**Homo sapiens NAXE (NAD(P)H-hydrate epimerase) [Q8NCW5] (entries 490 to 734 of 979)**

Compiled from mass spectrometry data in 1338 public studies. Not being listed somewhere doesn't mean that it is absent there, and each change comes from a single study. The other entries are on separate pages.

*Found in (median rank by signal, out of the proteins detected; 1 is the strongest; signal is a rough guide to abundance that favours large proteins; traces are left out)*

- iPSC-derived cardiomyocyte differentiation culture; no. 1500 of 4400 (1 study)
- Huh7 cells (Homo sapiens with Severe acute respiratory syndrome coronavirus 2); no. 1700 of 5900 (2 studies)
- SNU-387 cells; no. 1800 of 6300 (2 studies, 1200 to 2400)
- induced pluripotent stem cells; no. 1900 of 7300 (17 studies, middle half 1600 to 2800)
- U1 cells (Homo sapiens with Human immunodeficiency virus 1); no. 1800 of 6400 (1 study)
- monocyte-derived macrophages; no. 1600 of 5000 (8 studies, middle half 1300 to 1900)
- MCF7-TR cells; no. 1300 of 3100 (1 study)
- intervertebral disc (Homo sapiens with Mycobacterium tuberculosis); no. 840 of 1400 (1 study)
- ACHN cells; no. 1300 of 3400 (1 study)
- Huh7 cells (Homo sapiens with Poliovirus); no. 960 of 1800 (1 study)
- HMEC-1 cells; no. 1300 of 3300 (1 study)
- 143B cells; no. 1500 of 4500 (1 study)
- JHOC-5 cells; no. 1900 of 6900 (2 studies, 1600 to 2200)
- mature monocyte-derived dendritic cells (Homo sapiens with human herpesvirus 2); no. 1400 of 3800 (1 study)
- bone marrow mesenchymal progenitor cells; no. 1400 of 3500 (1 study)
- conventional CD4+ T cells; no. 1300 of 3000 (1 study)
- pelvis bone marrow; no. 1700 of 5500 (1 study)
- glioblastoma cells; no. 1400 of 3400 (6 studies, 1100 to 2200)
- ARPE-19 cells; no. 1900 of 6600 (2 studies, 640 to 3100)
- valve interstitial cells; no. 2000 of 7600 (1 study)
- MKN cells; no. 1100 of 2200 (1 study)
- dental pulp stem cells; no. 1500 of 4400 (1 study)
- SW620 cells; no. 1700 of 5000 (6 studies, 970 to 2100)
- NIH:OVCAR-3 cells; no. 1700 of 4900 (1 study)
- skeletal muscle myotubes; no. 1400 of 3400 (2 studies, 1300 to 1500)
- K029A cells; no. 1900 of 6600 (1 study)
- HD-MB03 cells; no. 1600 of 4300 (2 studies, 1300 to 1800)
- HCT-15 cells; no. 1800 of 5900 (2 studies, 1500 to 2200)
- bile duct; no. 1600 of 4600 (1 study)
- acute myeloid leukemia cells; no. 1600 of 4300 (1 study)
- A1847 cells; no. 1600 of 4400 (1 study)
- NCI-H1568 cells; no. 2000 of 7200 (1 study)
- CD8+ T cells; no. 1200 of 2600 (3 studies, 910 to 1900)
- PANC-1 and stellate cell co-culture; no. 1100 of 2200 (1 study)
- differentiated neurons; no. 1400 of 3200 (1 study)
- IGROV1 cells; no. 1700 of 5200 (1 study)
- pancreatic tumor epithelium; no. 1400 of 3200 (1 study)
- Huh7 cells (Homo sapiens with Dengue virus); no. 1000 of 1800 (1 study)
- blood platelets; no. 1000 of 1900 (1 study)
- CFPAC-1 cells; no. 1100 of 2200 (2 studies, 1000 to 1200)
- embryonic stem cells; no. 2100 of 7200 (5 studies, 1100 to 3100)
- DAOY cells; no. 1900 of 5900 (2 studies, 1800 to 2000)
- macrophages; no. 1500 of 3900 (1 study)
- placenta barrier model; no. 2000 of 7000 (1 study)
- KG-1 cells; no. 1900 of 6000 (1 study)
- bronchial epithelial cells (Homo sapiens with Severe acute respiratory syndrome-related coronavirus); no. 1800 of 5400 (1 study)
- hepatocyte spheroids; no. 1400 of 3200 (3 studies, 1200 to 1600)
- Kasumi-1 cells; no. 1600 of 4500 (3 studies, 1200 to 1900)
- Tig120 fibroblasts; no. 1400 of 3500 (1 study)
- SiHa cells (Homo sapiens with Human papillomavirus type 16); no. 1500 of 3900 (1 study)
- H1944 cells; no. 1300 of 2700 (1 study)
- GP2d cells; no. 1900 of 6200 (1 study)
- IMR-32 cells; no. 1400 of 3200 (1 study)
- JJN-3 cells; no. 2300 of 8400 (1 study)
- monocyte-derived mature dendritic cells; no. 1500 of 3900 (1 study)
- Huh7 cells (Homo sapiens with MERS coronavirus); no. 2000 of 6900 (1 study)
- AC16 cells; no. 2000 of 6500 (2 studies, 1800 to 2200)
- cortical organoids; no. 1700 of 4900 (4 studies, 1200 to 2300)
- telencephalic organoids; no. 1900 of 5900 (1 study)
- OCI-Ly1 cells; no. 2200 of 7900 (1 study)
- Caki-1 cells; no. 1300 of 2800 (2 studies, 1100 to 1500)
- T-ALL cells; no. 2100 of 7500 (1 study)
- esophagus; no. 1900 of 6000 (1 study)
- bone marrow stromal stem cells; no. 1500 of 3700 (1 study)
- regulatory T cells; no. 1400 of 3100 (1 study)
- urothelial tumor cells; no. 1500 of 3700 (1 study)
- renal proximal tubular epithelial cells; no. 2200 of 7500 (1 study)
- CaOV3 cells; no. 1800 of 5000 (1 study)
- bone marrow; no. 1500 of 3800 (2 studies, 1200 to 1800)
- ABC-1 cells; no. 1400 of 3300 (1 study)
- KYSE-270 cells; no. 2300 of 8300 (1 study)
- MFM223 and MDA-MB-231 cells; no. 2100 of 6900 (1 study)
- Hs 766T cells; no. 1200 of 2400 (2 studies, 1200 to 1300)
- iPSC-derived myoblasts; no. 1900 of 5700 (1 study)
- H9 embryonic stem cells; no. 1700 of 4600 (1 study)
- C-28/I2 cells; no. 1600 of 3800 (1 study)
- HUVEC-CS cells; no. 1900 of 5900 (1 study)
- DLD-1 cells; no. 1600 of 4200 (8 studies, middle half 1400 to 1700)
- T cells; no. 1500 of 3700 (5 studies, 480 to 2400)
- iPS cells; no. 1600 of 3800 (4 studies, 1500 to 1700)
- PeTa cells; no. 1500 of 3700 (1 study)
- neural stem cells; no. 2300 of 8400 (2 studies, 1100 to 3500)
- prostate tumor xenograft; no. 980 of 1500 (1 study)
- MDA-MB-231-LM2 cells; no. 1900 of 5600 (1 study)
- Huh7 cells (Homo sapiens with Zika virus); no. 1100 of 1800 (1 study)
- renal proximal tubular epithelial cells (Homo sapiens with BK polyomavirus); no. 2200 of 7500 (1 study)
- sperm; no. 1400 of 3200 (6 studies, 650 to 2500)
- NCI-H838 cells; no. 1400 of 3100 (1 study)
- SaOS-2 cells; no. 1900 of 5400 (2 studies, 1600 to 2200)
- olfactory mucosa; no. 1500 of 3300 (1 study)
- tumor pericytes; no. 1900 of 5600 (1 study)
- soleus muscle; no. 1800 of 4700 (2 studies, 870 to 2600)
- olfactory neuroepithelial cells; no. 1400 of 2900 (1 study)
- CD3+ T cells; no. 1400 of 3100 (1 study)
- HPAC cells; no. 1300 of 2400 (3 studies, 500 to 1300)
- iPSC-derived macrophages; no. 1700 of 4500 (4 studies, 420 to 2000)
- granulosa cells; no. 1600 of 4000 (4 studies, 1300 to 2300)
- H292 cells; no. 1100 of 1700 (1 study)
- SCaBER cells; no. 1900 of 5400 (1 study)
- U-87 MG cells; no. 2200 of 7400 (3 studies, 1600 to 3500)
- SUIT-2 cells; no. 1200 of 2300 (2 studies, 1200 to 1300)
- MDA-MB-231 cells; no. 1800 of 4700 (33 studies, middle half 1400 to 1900)
- glomerulus; no. 1100 of 1800 (1 study)
- skin fibroblasts; no. 1700 of 4400 (7 studies, 1600 to 3100)
- cervical squamous cell carcinoma cells; no. 2100 of 6300 (1 study)
- HFFF2 cells (Homo sapiens with Human betaherpesvirus 5); no. 2200 of 6800 (1 study)
- luminal progenitor cells; no. 2000 of 5800 (1 study)
- adipocytes; no. 1400 of 3000 (1 study)
- 2102Ep cells; no. 1500 of 3200 (1 study)
- ECRF24 cells; no. 1500 of 3300 (1 study)
- coronary artery endothelial cells; no. 1700 of 3900 (4 studies, 980 to 1900)
- subcutaneous adipose tissue; no. 1500 of 3100 (4 studies, 680 to 1600)
- mature monocyte-derived dendritic cells; no. 1600 of 3800 (1 study)
- mesenchymal stem cells; no. 2200 of 6800 (3 studies, 1600 to 3100)
- carotid artery; no. 1200 of 2200 (1 study)
- testis; no. 1600 of 3900 (2 studies, 1300 to 2000)
- T24 cells; no. 1400 of 3000 (3 studies, 990 to 1500)
- iPSC-derived astrocytes (Homo sapiens with JC polyomavirus); no. 2300 of 7600 (1 study)
- LN-229 cells; no. 1400 of 2900 (1 study)
- CCRF-CEM cells; no. 1600 of 3600 (1 study)
- oral squamous cell carcinoma; no. 1800 of 4600 (1 study)
- alveolar type 2 epithelial cells; no. 1400 of 2600 (1 study)
- craniopharyngioma; no. 1600 of 3600 (1 study)
- thymus; no. 1500 of 3100 (1 study)
- tumor interstitial fluid; no. 1300 of 2200 (1 study)
- HFFF2 cells; no. 2200 of 6700 (1 study)
- bronchial epithelial cells; no. 1800 of 4600 (2 studies, 1500 to 2100)
- HFF-1 cells (Homo sapiens with Human betaherpesvirus 5); no. 1900 of 5100 (1 study)
- skin; no. 1600 of 3600 (8 studies, middle half 1300 to 1700)
- platelets; no. 1600 of 3300 (6 studies, 1000 to 2000)
- CD8+ T cell clones; no. 1500 of 2800 (1 study)
- bile; no. 1200 of 2000 (2 studies, 1200 to 1300)
- urothelial tumoroids; no. 1700 of 3800 (1 study)
- monocyte-derived mature dendritic cells (Homo sapiens with Human alphaherpesvirus 1); no. 1700 of 3900 (1 study)
- monocyte-derived mature dendritic cells (Homo sapiens with Human alphaherpesvirus 2); no. 1700 of 3900 (1 study)
- SQ20B cells; no. 1600 of 3200 (1 study)
- astrocytes (Homo sapiens with Human immunodeficiency virus 1 with Severe acute respiratory syndrome coronavirus 2); no. 2100 of 5600 (1 study)
- proximal tubular epithelial cells; no. 2200 of 6400 (1 study)
- TEX cells; no. 2300 of 6800 (1 study)
- peripheral blood mononuclear cells; no. 2100 of 5900 (5 studies, 1200 to 2800)
- hESC-derived organoids; no. 2400 of 7200 (1 study)
- Capan-2 cells; no. 1400 of 2400 (3 studies, 1200 to 1500)
- U937 cells; no. 2000 of 5400 (6 studies, 880 to 2600)
- astrocytes (Homo sapiens with Severe acute respiratory syndrome coronavirus 2); no. 2100 of 5600 (1 study)
- Caki-2 cells; no. 1600 of 3300 (1 study)
- umbilical cord blood; no. 1300 of 2200 (1 study)
- 1BR3-hTERT cells; no. 2400 of 7400 (1 study)
- KM12SM cells; no. 2300 of 6700 (1 study)
- bronchial epithelial cells (Homo sapiens with Severe acute respiratory syndrome coronavirus 2); no. 2100 of 5400 (1 study)
- meninges; no. 1500 of 2800 (2 studies, 910 to 2000)
- MO3.13 cells; no. 1400 of 2600 (2 studies, 1200 to 1700)
- dermal fibroblasts; no. 2100 of 5700 (8 studies, middle half 1200 to 3000)
- spleen; no. 1600 of 3200 (1 study)
- intestine; no. 1300 of 2200 (1 study)
- carotid atherosclerotic plaque; no. 1600 of 3000 (2 studies, 890 to 2200)
- vertebra bone marrow; no. 2100 of 5400 (1 study)
- A549 cells (Homo sapiens with Human adenovirus C serotype 5); no. 2100 of 5600 (1 study)
- MOLT-16 cells; no. 1600 of 3400 (1 study)
- Ishikawa cells; no. 2100 of 5400 (2 studies, 800 to 3400)
- mural thrombus; no. 1200 of 1700 (1 study)
- cortical neurons; no. 1300 of 2200 (1 study)
- pancreatic stroma; no. 2100 of 5300 (1 study)
- P12-ICHIKAWA cells; no. 1700 of 3300 (1 study)
- UMRC-2 cells; no. 1400 of 2400 (1 study)
- 786-O cells; no. 1300 of 1900 (2 studies, 1100 to 1400)
- lymphoblastoid cells; no. 1500 of 2700 (1 study)
- cardiac microtissue; no. 1700 of 3300 (1 study)
- pancreatic tumor stroma; no. 1300 of 1900 (1 study)
- paraganglioma; no. 1700 of 3500 (1 study)
- GSC456 glioblastoma stem cells; no. 2400 of 7000 (1 study)
- WM-266-4 cells; no. 1400 of 2500 (1 study)
- CD34+ bone marrow cells; no. 1900 of 4100 (1 study)
- dermal lymphatic endothelial cells; no. 2000 of 4600 (1 study)
- endothelial cells; no. 1900 of 4300 (1 study)
- circulating osteoprogenitor cells; no. 1600 of 2900 (1 study)
- B cells; no. 1600 of 2900 (3 studies, 750 to 3500)
- NCI-H292 cells; no. 1300 of 2000 (1 study)
- iPSC-derived cardiac cells; no. 2400 of 6800 (1 study)
- nasal mucosa; no. 1800 of 4000 (1 study)
- ML-2 cells; no. 2200 of 5800 (1 study)
- ReN-derived astrocytes; no. 1400 of 2300 (1 study)
- cytotrophoblast progenitor cells; no. 1600 of 2900 (1 study)
- myoblasts (Homo sapiens with Zika virus); no. 1700 of 3300 (1 study)
- AC16 cells (Homo sapiens with Severe acute respiratory syndrome coronavirus 2); no. 2000 of 4400 (1 study)
- KARPAS-45 cells; no. 1700 of 3400 (1 study)
- lung microvascular endothelial cells; no. 2000 of 4600 (1 study)
- kidney tubular epithelial cells; no. 2900 of 9200 (1 study)
- neutrophils; no. 1900 of 4100 (2 studies, 1800 to 2100)
- myoblasts; no. 1700 of 3400 (1 study)
- HPB-ALL cells; no. 1700 of 3200 (1 study)
- pelvis; no. 2200 of 5400 (1 study)
- SUP-T1 cells; no. 1700 of 3100 (1 study)
- RCC4 cells; no. 2400 of 6300 (1 study)
- mature monocyte-derived dendritic cells (Homo sapiens with human herpesvirus 1); no. 1900 of 3800 (1 study)
- blood neutrophils; no. 1900 of 4000 (6 studies, 960 to 2500)
- entorhinal cortex; no. 2100 of 4800 (1 study)
- N/TERT-1 keratinocytes; no. 2500 of 6900 (1 study)
- bone marrow leukemic blasts; no. 1400 of 2200 (1 study)
- RMG-1 cells; no. 1500 of 2500 (1 study)
- OCI cells; no. 1600 of 2900 (1 study)
- fibroblasts (Homo sapiens with Murine respirovirus); no. 2600 of 7300 (1 study)
- intrahepatic cholangiocarcinoma cell lines; no. 1600 of 2700 (1 study)
- cancer-associated fibroblasts; no. 2500 of 6700 (2 studies, 1700 to 3300)
- SK-MEL-239 cells; no. 2100 of 4700 (1 study)
- NALM-6 cells; no. 2800 of 8100 (1 study)
- muscle-tendon tissue; no. 1700 of 3000 (1 study)
- epithelial cells; no. 1700 of 2900 (1 study)
- ALL-SIL cells; no. 1800 of 3300 (1 study)
- bladder cancer cell lines; no. 2200 of 4900 (1 study)
- low-density neutrophils; no. 1700 of 3100 (1 study)
- HFFF-TERT fibroblasts (Homo sapiens with Human betaherpesvirus 5); no. 2600 of 7000 (2 studies, 1400 to 3800)
- MUTZ-3 cells; no. 2000 of 4200 (1 study)
- SD-1 cells; no. 2400 of 5700 (1 study)
- pancreatic cancer cells; no. 2500 of 6300 (3 studies, 430 to 3300)
- ES-2 cells; no. 2200 of 4800 (1 study)
- motor cortex; no. 1800 of 3000 (1 study)
- LUHMES cells; no. 2200 of 4700 (2 studies, 1900 to 2500)
- esophageal epithelium; no. 1600 of 2500 (1 study)
- NUGC-4 cells; no. 1600 of 2300 (1 study)
- PEER cells; no. 1900 of 3400 (1 study)
- BT12 cells; no. 1600 of 2400 (1 study)
- C1R cells; no. 1500 of 2200 (1 study)
- LOUCY cells; no. 2000 of 3600 (1 study)
- exocrine pancreas parenchyma; no. 1600 of 2500 (1 study)
- CA1 region of hippocampus; no. 2400 of 5300 (1 study)
- gingival crevicular fluid (Homo sapiens with microbial community); no. 1600 of 2500 (1 study)
- SEM cells; no. 3000 of 8100 (1 study)
- OE33 cells; no. 2200 of 4600 (2 studies, 2200 to 2300)
- OMM2.3 cells; no. 1900 of 3300 (1 study)
- astrocytes; no. 2300 of 4800 (2 studies)
- brainstem organoids; no. 1800 of 3000 (1 study)
- pluripotent stem cell-derived neurons; no. 2100 of 4100 (1 study)
- Hs 578T cells; no. 2500 of 5600 (2 studies, 1900 to 3100)
- BJ-5ta cells; no. 2700 of 6400 (1 study)
- UM-UC-3 cells; no. 2200 of 4100 (2 studies, 1500 to 2800)
- peripheral blood AML blasts; no. 2500 of 5500 (1 study)
- midbrain organoids; no. 2200 of 4400 (2 studies, 1200 to 3300)
- adrenal medulla; no. 1700 of 2400 (1 study)
- monocytes (Homo sapiens with Zika virus); no. 1800 of 2800 (1 study)
- neural stem cell spheroids; no. 1800 of 2600 (1 study)
- skin-derived mast cells; no. 2200 of 4100 (1 study)
- SU.86.86 cells; no. 3100 of 7900 (1 study)
- placenta; no. 1800 of 2500 (1 study)
- monocytes; no. 1900 of 2800 (3 studies, 1500 to 2400)
- HSB-2 cells; no. 2000 of 3300 (1 study)